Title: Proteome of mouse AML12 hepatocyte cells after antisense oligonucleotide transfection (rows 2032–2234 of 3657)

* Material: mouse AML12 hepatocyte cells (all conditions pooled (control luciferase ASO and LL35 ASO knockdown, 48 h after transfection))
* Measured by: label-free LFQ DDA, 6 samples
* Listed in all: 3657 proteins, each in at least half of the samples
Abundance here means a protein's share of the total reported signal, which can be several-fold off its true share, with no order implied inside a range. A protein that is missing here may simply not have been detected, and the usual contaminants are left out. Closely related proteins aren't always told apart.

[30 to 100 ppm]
* Acbd3 Golgi resident protein GCP60
* Actr1b Beta-centractin
* Adam10 Disintegrin and metalloproteinase domain-containing protein 10
* Adh7 All-trans-retinol dehydrogenase [NAD(+)] ADH7
* Adissp Adipose-secreted signaling protein
* Afg3l2 Mitochondrial inner membrane m-AAA protease component AFG3L2
* Agps Alkyldihydroxyacetonephosphate synthase, peroxisomal
* Akt1s1 Proline-rich AKT1 substrate 1
* Ampd2 AMP deaminase 2
* Ankfy1 Rabankyrin-5
* Ankrd28 Serine/threonine-protein phosphatase 6 regulatory ankyrin repeat subunit A
* Anxa6 Annexin A6
* Apeh Acylamino-acid-releasing enzyme
* Arhgef10l Rho guanine nucleotide exchange factor 10-like protein
* Arl1 ADP-ribosylation factor-like protein 1
* Aspscr1 Tether containing UBX domain for GLUT4
* Atl2 Atlastin-2
* Bles03 UPF0696 protein C11orf68 homolog
* Bola1 BolA-like protein 1
* Bud31 Protein BUD31 homolog
* Cadm1 Cell adhesion molecule 1
* Ccdc25 Coiled-coil domain-containing protein 25
* Ccdc47 PAT complex subunit CCDC47
* Ccdc6 Coiled-coil domain-containing protein 6
* Cert1 Ceramide transfer protein
* Chmp3 Charged multivesicular body protein 3
* Clns1a Methylosome subunit pICln
* Cluh Clustered mitochondria protein homolog
* Cog5 Conserved oligomeric Golgi complex subunit 5
* Commd5 COMM domain-containing protein 5
* Copg2 Coatomer subunit gamma-2
* Cox15 Heme A synthase COX15
* Cpsf1 Cleavage and polyadenylation specificity factor subunit 1
* Cpsf3 Cleavage and polyadenylation specificity factor subunit 3
* Ctnnbl1 Beta-catenin-like protein 1
* Cul5 Cullin-5
* Cwf19l1 CWF19-like protein 1
* Dap3 Small ribosomal subunit protein mS29
* Ddx47 Probable ATP-dependent RNA helicase DDX47
* Ddx56 Probable ATP-dependent RNA helicase DDX56
* Dhrs1 Dehydrogenase/reductase SDR family member 1
* Dnajb1 DnaJ homolog subfamily B member 1
* Dnajc2 DnaJ homolog subfamily C member 2
* Eif2b3 Translation initiation factor eIF2B subunit gamma
* Eri1 3'-5' exoribonuclease 1
* Fcho2 F-BAR domain only protein 2
* Fech Ferrochelatase, mitochondrial
* Fermt1 Fermitin family homolog 1
* Fmnl3 Formin-like protein 3
* Frmd8 FERM domain-containing protein 8
* Frrs1 Ferric-chelate reductase 1
* Fxr2 RNA-binding protein FXR2
* Gatad2b Transcriptional repressor p66-beta
* Get4 Golgi to ER traffic protein 4 homolog
* Ggh Gamma-glutamyl hydrolase
* Golim4 Golgi integral membrane protein 4
* Golt1b Vesicle transport protein GOT1B
* Gripap1 GRIP1-associated protein 1
* Gsk3b Glycogen synthase kinase-3 beta
* Gtpbp1 GTP-binding protein 1
* Hadh Hydroxyacyl-coenzyme A dehydrogenase, mitochondrial
* Hat1 Histone acetyltransferase type B catalytic subunit
* Hccs Holocytochrome c-type synthase
* Hddc2 5'-deoxynucleotidase HDDC2
* Hibadh 3-hydroxyisobutyrate dehydrogenase, mitochondrial
* Hmox1 Heme oxygenase 1
* Hook2 Protein Hook homolog 2
* Hsd17b8 (3R)-3-hydroxyacyl-CoA dehydrogenase
* Hspa1a/Hspa1b Heat shock 70 kDa protein 1A
* Igbp1 Immunoglobulin-binding protein 1
* Igfbp7 Insulin-like growth factor-binding protein 7
* Ilkap Integrin-linked kinase-associated serine/threonine phosphatase 2C
* Imp3 U3 small nucleolar ribonucleoprotein protein IMP3
* Ints5 Uncharacterized protein C11orf98 homolog
* Irf3 Interferon regulatory factor 3
* Ist1 IST1 homolog
* Iws1 Protein IWS1 homolog
* Lsg1 Large subunit GTPase 1 homolog
* Lypla2 Acyl-protein thioesterase 2
* Macf1 Microtubule-actin cross-linking factor 1, isoforms 1/2/3/4
* Mad2l1 Mitotic spindle assembly checkpoint protein MAD2A
* Mdn1 Midasin
* Mfap1b/Mfap1a Microfibrillar-associated protein 1B
* Mfge8 Lactadherin
* Mrfap1 MORF4 family-associated protein 1
* Mrpl27 Large ribosomal subunit protein bL27m
* Mrpl53 Large ribosomal subunit protein mL53
* Mrps22 Small ribosomal subunit protein mS22
* Mrps35 Small ribosomal subunit protein mS35
* Mrrf Ribosome-recycling factor, mitochondrial
* Msh2 DNA mismatch repair protein Msh2
* Msi2 RNA-binding protein Musashi homolog 2
* Naa20 N-alpha-acetyltransferase 20
* Nampt Nicotinamide phosphoribosyltransferase
* Nat2 Arylamine N-acetyltransferase 2
* Naxd ATP-dependent (S)-NAD(P)H-hydrate dehydratase
* Ndufaf1 Complex I intermediate-associated protein 30, mitochondrial
* Nemf Ribosome quality control complex subunit NEMF
* Ngdn Neuroguidin
* Nifk MKI67 FHA domain-interacting nucleolar phosphoprotein
* Nip7 60S ribosome subunit biogenesis protein NIP7 homolog
* Nol6 Nucleolar protein 6
* Nol7 U3 small nucleolar RNA-associated protein NOL7
* Nrbp1 Nuclear receptor-binding protein
* Nsa2 Ribosome biogenesis protein NSA2 homolog
* Nup160 Nuclear pore complex protein Nup160
* Nxf1 Nuclear RNA export factor 1
* Ociad1 OCIA domain-containing protein 1
* Otud4 OTU domain-containing protein 4
* Pawr PRKC apoptosis WT1 regulator protein
* Pdcl3 Phosducin-like protein 3
* Pde4dip Myomegalin
* Pdhx Pyruvate dehydrogenase protein X component, mitochondrial
* Pdxdc1 Pyridoxal-dependent decarboxylase domain-containing protein 1
* Pes1 Pescadillo homolog
* Pgam5 Serine/threonine-protein phosphatase PGAM5, mitochondrial
* Pgrmc2 Membrane-associated progesterone receptor component 2
* Plin2 Perilipin-2
* Plod1 Procollagen-lysine,2-oxoglutarate 5-dioxygenase 1
* Pmpca Mitochondrial-processing peptidase subunit alpha
* Pola1 DNA polymerase alpha catalytic subunit
* Poldip2 Polymerase delta-interacting protein 2
* Polr2b DNA-directed RNA polymerase II subunit RPB2
* Polr2c DNA-directed RNA polymerase II subunit RPB3
* Polr2e DNA-directed RNA polymerases I, II, and III subunit RPABC1
* Ppa2 Inorganic pyrophosphatase 2, mitochondrial
* Ppfia1 Ppfia1 protein
* Ppp1r2 Protein phosphatase inhibitor 2
* Ppp4r1 Serine/threonine-protein phosphatase 4 regulatory subunit 1
* Prkaca cAMP-dependent protein kinase catalytic subunit alpha
* Prpf3 U4/U6 small nuclear ribonucleoprotein Prp3
* Prpf4 U4/U6 small nuclear ribonucleoprotein Prp4
* Ptcd3 Small ribosomal subunit protein mS39
* Ptgr3 Prostaglandin reductase-3
* Ptpn11 Tyrosine-protein phosphatase non-receptor type 11
* Purb Transcriptional regulator protein Pur-beta
* Pycr1 Pyrroline-5-carboxylate reductase 1, mitochondrial
* Pygb Glycogen phosphorylase, brain form
* Raph1 Ras association (RalGDS/AF-6) and pleckstrin homology domains 1
* Raver1 Ribonucleoprotein PTB-binding 1
* Rbm27 RNA-binding protein 27
* Reep5 Receptor expression-enhancing protein 5
* Rexo2 Oligoribonuclease, mitochondrial
* Rheb GTP-binding protein Rheb
* Rpap3 RNA polymerase II-associated protein 3
* Rrp15 RRP15-like protein
* Sars2 Serine--tRNA ligase, mitochondrial
* Scaf8 SR-related and CTD-associated factor 8
* Scamp1 Secretory carrier-associated membrane protein 1
* Scfd1 Sec1 family domain-containing protein 1
* Sec11a Signal peptidase complex catalytic subunit SEC11A
* Sec16a Protein transport protein Sec16A
* Sec24c SEC24 homolog C, COPII coat complex component
* Setd3 Actin-histidine N-methyltransferase
* Sf3a2 Splicing factor 3A subunit 2
* Sf3b6 Splicing factor 3B subunit 6
* Sin3a Paired amphipathic helix protein Sin3a
* Sirt2 NAD-dependent protein deacetylase sirtuin-2
* Skic8 Superkiller complex protein 8
* Slc38a2 Sodium-coupled neutral amino acid symporter 2
* Smc4 Structural maintenance of chromosomes protein 4
* Smtn Smoothelin
* Snap47 Synaptosomal-associated protein 47
* Son Protein SON
* Spcs2 Signal peptidase complex subunit 2
* Sqor Sulfide:quinone oxidoreductase, mitochondrial
* Srp19 Signal recognition particle 19 kDa protein
* Stam Signal transducing adapter molecule 1
* Strbp Spermatid perinuclear RNA-binding protein
* Strn3 Striatin-3
* Supt4h1b/Supt4h1a Transcription elongation factor SPT4-B
* Supt6h Transcription elongation factor SPT6
* Svil Supervillin
* Tacc2 Transforming acidic coiled-coil-containing protein 2
* Tbrg4 FAST kinase domain-containing protein 4
* Tcirg1 V-type proton ATPase subunit a
* Tfg PB1 domain-containing protein
* Tmx1 Thioredoxin-related transmembrane protein 1
* Tns3 Tensin-3
* Tra2a Transformer-2 protein homolog alpha
* Tra2b Transformer-2 protein homolog beta
* Tradd Tumor necrosis factor receptor type 1-associated DEATH domain protein
* Trappc11 Trafficking protein particle complex subunit 11
* Trim25 E3 ubiquitin/ISG15 ligase TRIM25
* Trmt2a tRNA (uracil-5-)-methyltransferase homolog A
* Tspo Translocator protein
* Tsr1 Pre-rRNA-processing protein TSR1 homolog
* Ttc1 Tetratricopeptide repeat protein 1
* Ttc9c Tetratricopeptide repeat protein 9C
* Tuba1c Tubulin alpha-1C chain
* Tubgcp3 Gamma-tubulin complex component 3
* Uck2 Uridine-cytidine kinase 2
* Unc119b Protein unc-119 homolog B
* Unc45a Protein unc-45 homolog A
* Usp10 Ubiquitin carboxyl-terminal hydrolase 10
* Vill Villin-like protein
* Vwa5a von Willebrand factor A domain-containing protein 5A
* Wasl Actin nucleation-promoting factor WASL
* Xrcc1 DNA repair protein XRCC1
* Zfpl1 Zinc finger protein-like 1
* Zmpste24 CAAX prenyl protease 1 homolog
* Znf326 DBIRD complex subunit ZNF326
* Znf622 Cytoplasmic 60S subunit biogenesis factor ZNF622